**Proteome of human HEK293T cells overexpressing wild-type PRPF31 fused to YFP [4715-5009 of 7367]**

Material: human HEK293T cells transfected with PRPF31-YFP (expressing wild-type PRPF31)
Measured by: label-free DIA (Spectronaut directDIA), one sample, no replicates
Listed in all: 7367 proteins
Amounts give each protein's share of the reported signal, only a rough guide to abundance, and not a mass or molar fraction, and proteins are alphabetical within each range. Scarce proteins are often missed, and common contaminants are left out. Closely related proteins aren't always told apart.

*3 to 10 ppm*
ABCC5 – ATP-binding cassette sub-family C member 5 [O15440]
ABR – Active breakpoint cluster region-related protein [Q12979]
ACADS – Short-chain specific acyl-CoA dehydrogenase, mitochondrial [P16219]
ACSF2 – Medium-chain acyl-CoA ligase ACSF2, mitochondrial [Q96CM8]
ACSS2 – Acetyl-coenzyme A synthetase, cytoplasmic [Q9NR19]
ACY1 – Aminoacylase-1 [Q03154]
ADGRE5 – Adhesion G protein-coupled receptor E5 [P48960]
AGRN – Agrin [O00468]
AIRIM – AFG2-interacting ribosome maturation factor [Q9NX04]
AKAP9 – A-kinase anchor protein 9 [Q99996]
AKT3 – RAC-gamma serine/threonine-protein kinase [Q9Y243]
ALG3 – Dol-P-Man:Man(5)GlcNAc(2)-PP-Dol alpha-1,3-mannosyltransferase [Q92685]
ANGEL2 – Protein angel homolog 2 [Q5VTE6]
APC – Adenomatous polyposis coli protein [P25054]
ARHGAP19 – Rho GTPase-activating protein 19 [Q14CB8]
ARHGEF6 – Rho guanine nucleotide exchange factor 6 [Q15052]
ARID3A – AT-rich interactive domain-containing protein 3A [Q99856]
ARL15 – ADP-ribosylation factor-like protein 15 [Q9NXU5]
ASF1A – Histone chaperone ASF1A [Q9Y294]
ASH1L – Histone-lysine N-methyltransferase ASH1L [Q9NR48]
ASPM – Abnormal spindle-like microcephaly-associated protein [Q8IZT6]
ATAT1 – Alpha-tubulin N-acetyltransferase 1 [Q5SQI0]
ATG4C – Cysteine protease ATG4C [Q96DT6]
ATP5PF – ATP synthase peripheral stalk subunit F6, mitochondrial [P18859]
BABAM1 – BRISC and BRCA1-A complex member 1 [Q9NWV8]
BAG1 – BAG family molecular chaperone regulator 1 [Q99933]
BCOR – BCL-6 corepressor [Q6W2J9]
BET1 – BET1 homolog [O15155]
BRAP – BRCA1-associated protein [Q7Z569]
BTRC – F-box/WD repeat-containing protein 1A [Q9Y297]
C19orf12 – Protein C19orf12 [Q9NSK7]
C19orf25 – UPF0449 protein C19orf25 [Q9UFG5]
C8orf82 – UPF0598 protein C8orf82 [Q6P1X6]
CAMK2G – Calcium/calmodulin-dependent protein kinase type II subunit gamma [Q13555]
CAMK4 – Calcium/calmodulin-dependent protein kinase type IV [Q16566]
CAMKK1 – Calcium/calmodulin-dependent protein kinase kinase 1 [Q8N5S9]
CAMSAP2 – Calmodulin-regulated spectrin-associated protein 2 [Q08AD1]
CANT1 – Soluble calcium-activated nucleotidase 1 [Q8WVQ1]
CARMIL1 – F-actin-uncapping protein LRRC16A [Q5VZK9]
CCDC88A – Girdin [Q3V6T2]
CCDC9 – Coiled-coil domain-containing protein 9 [Q9Y3X0]
CCNL2 – Cyclin-L2 [Q96S94]
CDC25C – M-phase inducer phosphatase 3 [P30307]
CDC7 – Cell division cycle 7-related protein kinase [O00311]
CDCA5 – Sororin [Q96FF9]
CDS1 – Phosphatidate cytidylyltransferase 1 [Q92903]
CENPM – Centromere protein M [Q9NSP4]
CENPS – Centromere protein S [Q8N2Z9]
CEP170B – Centrosomal protein of 170 kDa protein B [Q9Y4F5]
CERS6 – Ceramide synthase 6 [Q6ZMG9]
CETN3 – Centrin-3 [O15182]
CHM – Rab proteins geranylgeranyltransferase component A 1 [P24386]
CHMP4C – Charged multivesicular body protein 4c [Q96CF2]
CHURC1 – Protein Churchill [Q8WUH1]
CIAO3 – Cytosolic iron-sulfur assembly component 3 [Q9H6Q4]
CIC – Protein capicua homolog [Q96RK0]
CLN3 – Battenin [Q13286]
CLSPN – Claspin [Q9HAW4]
CNOT11 – CCR4-NOT transcription complex subunit 11 [Q9UKZ1]
CNOT8 – CCR4-NOT transcription complex subunit 8 [Q9UFF9]
CNPY3 – Protein canopy homolog 3 [Q9BT09]
COA1 – Cytochrome c oxidase assembly factor 1 homolog [Q9GZY4]
COL14A1 – Collagen alpha-1(XIV) chain [Q05707]
COMMD1 – COMM domain-containing protein 1 [Q8N668]
COMMD7 – COMM domain-containing protein 7 [Q86VX2]
COQ4 – Ubiquinone biosynthesis protein COQ4 homolog, mitochondrial [Q9Y3A0]
COX16 – Cytochrome c oxidase assembly protein COX16 homolog, mitochondrial [Q9P0S2]
CRBN – Protein cereblon [Q96SW2]
CROT – Peroxisomal carnitine O-octanoyltransferase [Q9UKG9]
CWC25 – Pre-mRNA-splicing factor CWC25 homolog [Q9NXE8]
CXXC1 – CXXC-type zinc finger protein 1 [Q9P0U4]
DAGLB – Diacylglycerol lipase-beta [Q8NCG7]
DHRS3 – Short-chain dehydrogenase/reductase 3 [O75911]
DIAPH2 – Protein diaphanous homolog 2 [O60879]
DLG3 – Disks large homolog 3 [Q92796]
DOCK11 – Dedicator of cytokinesis protein 11 [Q5JSL3]
DOCK4 – Dedicator of cytokinesis protein 4 [Q8N1I0]
DVL1 – Segment polarity protein dishevelled homolog DVL-1 [O14640]
DYNLT1 – Dynein light chain Tctex-type 1 [P63172]
EAPP – E2F-associated phosphoprotein [Q56P03]
EHBP1 – EH domain-binding protein 1 [Q8NDI1]
ELMO1 – Engulfment and cell motility protein 1 [Q92556]
ELP4 – Elongator complex protein 4 [Q96EB1]
EPHB4 – Ephrin type-B receptor 4 [P54760]
EPHX2 – Bifunctional epoxide hydrolase 2 [P34913]
ESS2 – Splicing factor ESS-2 homolog [Q96DF8]
FAIM – Fas apoptotic inhibitory molecule 1 [Q9NVQ4]
FAM107B – Protein FAM107B [Q9H098]
FAM89A – Protein FAM89A [Q96GI7]
FARP2 – FERM, ARHGEF and pleckstrin domain-containing protein 2 [O94887]
FBLIM1 – Filamin-binding LIM protein 1 [Q8WUP2]
FBXL15 – F-box/LRR-repeat protein 15 [Q9H469]
FBXL3 – F-box/LRR-repeat protein 3 [Q9UKT7]
FBXO38 – F-box only protein 38 [Q6PIJ6]
FBXO7 – F-box only protein 7 [Q9Y3I1]
FBXW11 – F-box/WD repeat-containing protein 11 [Q9UKB1]
FBXW9 – F-box/WD repeat-containing protein 9 [Q5XUX1]
FKBP14 – Peptidyl-prolyl cis-trans isomerase FKBP14 [Q9NWM8]
FKRP – Ribitol 5-phosphate transferase FKRP [Q9H9S5]
FRA10AC1 – Protein FRA10AC1 [Q70Z53]
FYCO1 – FYVE and coiled-coil domain-containing protein 1 [Q9BQS8]
GCC1 – GRIP and coiled-coil domain-containing protein 1 [Q96CN9]
GHDC – GH3 domain-containing protein [Q8N2G8]
GLB1L2 – Beta-galactosidase-1-like protein 2 [Q8IW92]
GLE1 – mRNA export factor GLE1 [Q53GS7]
GLIPR2 – Golgi-associated plant pathogenesis-related protein 1 [Q9H4G4]
GNAQ – Guanine nucleotide-binding protein G(q) subunit alpha [P50148]
GPBP1 – Vasculin [Q86WP2]
GPCPD1 – Glycerophosphocholine phosphodiesterase GPCPD1 [Q9NPB8]
GSE1 – Genetic suppressor element 1 [Q14687]
GTPBP6 – Putative GTP-binding protein 6 [O43824]
GTPBP8 – GTP-binding protein 8 [Q8N3Z3]
HEATR5A – HEAT repeat-containing protein 5A [Q86XA9]
HMGXB4 – HMG domain-containing protein 4 [Q9UGU5]
HMMR – Hyaluronan mediated motility receptor [O75330]
HSCB – Iron-sulfur cluster co-chaperone protein HscB [Q8IWL3]
IFRD2 – Interferon-related developmental regulator 2 [Q12894]
IFT22 – Intraflagellar transport protein 22 homolog [Q9H7X7]
INPPL1 – Phosphatidylinositol 3,4,5-trisphosphate 5-phosphatase 2 [O15357]
ITGA5 – Integrin alpha-5 [P08648]
ITGA6 – Integrin alpha-6 [P23229]
ITM2B – Integral membrane protein 2B [Q9Y287]
KBTBD11 – Kelch repeat and BTB domain-containing protein 11 [O94819]
KDM3A – Lysine-specific demethylase 3A [Q9Y4C1]
KIAA0319L – Dyslexia-associated protein KIAA0319-like protein [Q8IZA0]
KIF20B – Kinesin-like protein KIF20B [Q96Q89]
KIF7 – Kinesin-like protein KIF7 [Q2M1P5]
KLHDC4 – Kelch domain-containing protein 4 [Q8TBB5]
KLHL13 – Kelch-like protein 13 [Q9P2N7]
KYAT1 – Kynurenine--oxoglutarate transaminase 1 [Q16773]
LATS1 – Serine/threonine-protein kinase LATS1 [O95835]
LIMD1 – LIM domain-containing protein 1 [Q9UGP4]
LMCD1 – LIM and cysteine-rich domains protein 1 [Q9NZU5]
LRRC1 – Leucine-rich repeat-containing protein 1 [Q9BTT6]
LYSMD2 – LysM and putative peptidoglycan-binding domain-containing protein 2 [Q8IV50]
MAN1A1 – Mannosyl-oligosaccharide 1,2-alpha-mannosidase IA [P33908]
MAPK13 – Mitogen-activated protein kinase 13 [O15264]
MAPK8 – Mitogen-activated protein kinase 8 [P45983]
MB21D2 – Nucleotidyltransferase MB21D2 [Q8IYB1]
MCAM – Cell surface glycoprotein MUC18 [P43121]
MCFD2 – Multiple coagulation factor deficiency protein 2 [Q8NI22]
MED15 – Mediator of RNA polymerase II transcription subunit 15 [Q96RN5]
MED16 – Mediator of RNA polymerase II transcription subunit 16 [Q9Y2X0]
MEIS1 – Homeobox protein Meis1 [O00470]
MET – Hepatocyte growth factor receptor [P08581]
MFGE8 – Lactadherin [Q08431]
MIOS – GATOR2 complex protein MIOS [Q9NXC5]
MKLN1 – Muskelin [Q9UL63]
MOB3A – MOB kinase activator 3A [Q96BX8]
MRPL30 – Large ribosomal subunit protein uL30m [Q8TCC3]
MRPS17 – Small ribosomal subunit protein uS17m [Q9Y2R5]
MSI1 – RNA-binding protein Musashi homolog 1 [O43347]
MTERF3 – Transcription termination factor 3, mitochondrial [Q96E29]
MTERF4 – Transcription termination factor 4, mitochondrial [Q7Z6M4]
MTHFR – Methylenetetrahydrofolate reductase (NADPH) [P42898]
MTHFS – 5-formyltetrahydrofolate cyclo-ligase [P49914]
MYO19 – Unconventional myosin-XIX [Q96H55]
NCAPH2 – Condensin-2 complex subunit H2 [Q6IBW4]
NCBP2AS2 – Protein NCBP2AS2 [Q69YL0]
NCOA6 – Nuclear receptor coactivator 6 [Q14686]
NEURL4 – Neuralized-like protein 4 [Q96JN8]
NF2 – Merlin [P35240]
NFAT5 – Nuclear factor of activated T-cells 5 [O94916]
NFATC2IP – NFATC2-interacting protein [Q8NCF5]
NGLY1 – Peptide-N(4)-(N-acetyl-beta-glucosaminyl)asparagine amidase [Q96IV0]
NOA1 – Nitric oxide-associated protein 1 [Q8NC60]
NR2C2 – Nuclear receptor subfamily 2 group C member 2 [P49116]
NRDE2 – Nuclear exosome regulator NRDE2 [Q9H7Z3]
NRP1 – Neuropilin-1 [O14786]
NSD2 – Histone-lysine N-methyltransferase NSD2 [O96028]
NSD3 – Histone-lysine N-methyltransferase NSD3 [Q9BZ95]
OSGEPL1 – tRNA N6-adenosine threonylcarbamoyltransferase, mitochondrial [Q9H4B0]
OXNAD1 – Oxidoreductase NAD-binding domain-containing protein 1 [Q96HP4]
PAN2 – PAN2-PAN3 deadenylation complex catalytic subunit PAN2 [Q504Q3]
PDZD11 – PDZ domain-containing protein 11 [Q5EBL8]
PECR – Peroxisomal trans-2-enoyl-CoA reductase [Q9BY49]
PEX1 – Peroxisomal ATPase PEX1 [O43933]
PEX6 – Peroxisomal ATPase PEX6 [Q13608]
PHPT1 – 14 kDa phosphohistidine phosphatase [Q9NRX4]
PIGA – Phosphatidylinositol N-acetylglucosaminyltransferase subunit A [P37287]
PIP4P1 – Type 1 phosphatidylinositol 4,5-bisphosphate 4-phosphatase [Q86T03]
PISD – Phosphatidylserine decarboxylase proenzyme, mitochondrial [Q9UG56]
PLA2G4A – Cytosolic phospholipase A2 [P47712]
PLXNB2 – Plexin-B2 [O15031]
POFUT2 – GDP-fucose protein O-fucosyltransferase 2 [Q9Y2G5]
POLR2J/POLR2J3 – DNA-directed RNA polymerase II subunit RPB11-a [P52435]
POLR3K – DNA-directed RNA polymerase III subunit RPC10 [Q9Y2Y1]
PPM1H – Protein phosphatase 1H [Q9ULR3]
PPP1R21 – Protein phosphatase 1 regulatory subunit 21 [Q6ZMI0]
PPP4R3B – Serine/threonine-protein phosphatase 4 regulatory subunit 3B [Q5MIZ7]
PRMT6 – Protein arginine N-methyltransferase 6 [Q96LA8]
PSMG4 – Proteasome assembly chaperone 4 [Q5JS54]
PTDSS1 – Phosphatidylserine synthase 1 [P48651]
PTPN12 – Tyrosine-protein phosphatase non-receptor type 12 [Q05209]
PTPN14 – Tyrosine-protein phosphatase non-receptor type 14 [Q15678]
RAB29 – Ras-related protein Rab-7L1 [O14966]
RAB38 – Ras-related protein Rab-38 [P57729]
RABEP2 – Rab GTPase-binding effector protein 2 [Q9H5N1]
RALGAPA1 – Ral GTPase-activating protein subunit alpha-1 [Q6GYQ0]
RBMXL1 – RNA binding motif protein, X-linked-like-1 [Q96E39]
RBSN – Rabenosyn-5 [Q9H1K0]
RNF138 – E3 ubiquitin-protein ligase RNF138 [Q8WVD3]
RNF7 – RING-box protein 2 [Q9UBF6]
RNPC3 – RNA-binding region-containing protein 3 [Q96LT9]
ROMO1 – Reactive oxygen species modulator 1 [P60602]
RPS6KB2 – Ribosomal protein S6 kinase beta-2 [Q9UBS0]
RPUSD3 – Mitochondrial mRNA pseudouridine synthase RPUSD3 [Q6P087]
RREB1 – Ras-responsive element-binding protein 1 [Q92766]
RSBN1L – Lysine-specific demethylase RSBN1L [Q6PCB5]
SAPCD2 – Suppressor APC domain-containing protein 2 [Q86UD0]
SCFD2 – Sec1 family domain-containing protein 2 [Q8WU76]
SCML1 – Sex comb on midleg-like protein 1 [Q9UN30]
SCNM1 – Sodium channel modifier 1 [Q9BWG6]
SDSL – Serine dehydratase-like [Q96GA7]
SH3PXD2B – SH3 and PX domain-containing protein 2B [A1X283]
SINHCAF – SIN3-HDAC complex-associated factor [Q9NP50]
SIRT6 – NAD-dependent protein deacylase sirtuin-6 [Q8N6T7]
SKA2 – Spindle and kinetochore-associated protein 2 [Q8WVK7]
SLC19A1 – Reduced folate transporter [P41440]
SMAD3 – Mothers against decapentaplegic homolog 3 [P84022]
SNAPIN – SNARE-associated protein Snapin [O95295]
SNCA – Alpha-synuclein [P37840]
SNTB1 – Beta-1-syntrophin [Q13884]
SNX18 – Sorting nexin-18 [Q96RF0]
SORL1 – Sortilin-related receptor [Q92673]
SPDL1 – Protein Spindly [Q96EA4]
SQSTM1 – Sequestosome-1 [Q13501]
SRR – Serine racemase [Q9GZT4]
ST6GAL1 – Beta-galactoside alpha-2,6-sialyltransferase 1 [P15907]
ST7 – Suppressor of tumorigenicity 7 protein [Q9NRC1]
STAT5B – Signal transducer and activator of transcription 5B [P51692]
STEAP3 – Metalloreductase STEAP3 [Q658P3]
STK39 – STE20/SPS1-related proline-alanine-rich protein kinase [Q9UEW8]
STXBP5 – Syntaxin-binding protein 5 [Q5T5C0]
SYK – Tyrosine-protein kinase SYK [P43405]
TAF12 – Transcription initiation factor TFIID subunit 12 [Q16514]
TAF5 – Transcription initiation factor TFIID subunit 5 [Q15542]
TBC1D22A – TBC1 domain family member 22A [Q8WUA7]
TBC1D5 – TBC1 domain family member 5 [Q92609]
TCEAL5 – Transcription elongation factor A protein-like 5 [Q5H9L2]
TCF20 – Transcription factor 20 [Q9UGU0]
TCF25 – Ribosome quality control complex subunit TCF25 [Q9BQ70]
TDRKH – Tudor and KH domain-containing protein [Q9Y2W6]
TDRP – Testis development-related protein [Q86YL5]
TEX30 – Testis-expressed protein 30 [Q5JUR7]
TFDP1 – Transcription factor Dp-1 [Q14186]
TIMM10B – Mitochondrial import inner membrane translocase subunit Tim10 B [Q9Y5J6]
TLE5 – TLE family member 5 [Q08117]
TMEM168 – Transmembrane protein 168 [Q9H0V1]
TMEM192 – Transmembrane protein 192 [Q8IY95]
TMEM41B – Transmembrane protein 41B [Q5BJD5]
TMF1 – TATA element modulatory factor [P82094]
TMX4 – Thioredoxin-related transmembrane protein 4 [Q9H1E5]
TNIP1 – TNFAIP3-interacting protein 1 [Q15025]
TOPBP1 – DNA topoisomerase 2-binding protein 1 [Q92547]
TRAF6 – TNF receptor-associated factor 6 [Q9Y4K3]
TRAPPC8 – Trafficking protein particle complex subunit 8 [Q9Y2L5]
TRIP10 – Cdc42-interacting protein 4 [Q15642]
TRMT10A – tRNA methyltransferase 10 homolog A [Q8TBZ6]
TSC2 – Tuberin [P49815]
TSC22D3 – TSC22 domain family protein 3 [Q99576]
TSEN54 – tRNA-splicing endonuclease subunit Sen54 [Q7Z6J9]
TTC28 – Tetratricopeptide repeat protein 28 [Q96AY4]
TTL – Tubulin--tyrosine ligase [Q8NG68]
TUSC2 – Tumor suppressor candidate 2 [O75896]
TWNK – Twinkle mtDNA helicase [Q96RR1]
UBAC1 – Ubiquitin-associated domain-containing protein 1 [Q9BSL1]
UBE3D – E3 ubiquitin-protein ligase E3D [Q7Z6J8]
UNC119 – Protein unc-119 homolog A [Q13432]
UPRT – Uracil phosphoribosyltransferase homolog [Q96BW1]
USF1 – Upstream stimulatory factor 1 [P22415]
USP13 – Ubiquitin carboxyl-terminal hydrolase 13 [Q92995]
USP4 – Ubiquitin carboxyl-terminal hydrolase 4 [Q13107]
VHL – von Hippel-Lindau disease tumor suppressor [P40337]
VPS11 – Vacuolar protein sorting-associated protein 11 homolog [Q9H270]
VPS41 – Vacuolar protein sorting-associated protein 41 homolog [P49754]
VTI1B – Vesicle transport through interaction with t-SNAREs homolog 1B [Q9UEU0]
WASH3P/WASH2P – Putative WAS protein family homolog 3 [C4AMC7]
WDR45 – WD repeat domain phosphoinositide-interacting protein 4 [Q9Y484]
WLS – Protein wntless homolog [Q5T9L3]
WRN – Bifunctional 3'-5' exonuclease/ATP-dependent helicase WRN [Q14191]
XPC – DNA repair protein complementing XP-C cells [Q01831]
YAP1 – Transcriptional coactivator YAP1 [P46937]
YIPF1 – Protein YIPF1 [Q9Y548]
ZBTB10 – Zinc finger and BTB domain-containing protein 10 [Q96DT7]
ZBTB21 – Zinc finger and BTB domain-containing protein 21 [Q9ULJ3]
ZCCHC4 – rRNA N(6)-adenosine-methyltransferase ZCCHC4 [Q9H5U6]
ZNF143 – Zinc finger protein 143 [P52747]
ZNF512B – Zinc finger protein 512B [Q96KM6]
ZNF668 – Zinc finger protein 668 [Q96K58]
ZNF687 – Zinc finger protein 687 [Q8N1G0]
ZNF689 – Zinc finger protein 689 [Q96CS4]
ZNF813 – Zinc finger protein 813 [Q6ZN06]
ZNF830 – Zinc finger protein 830 [Q96NB3]
ZWINT – Outer kinetochore KNL1 complex subunit ZWINT [O95229]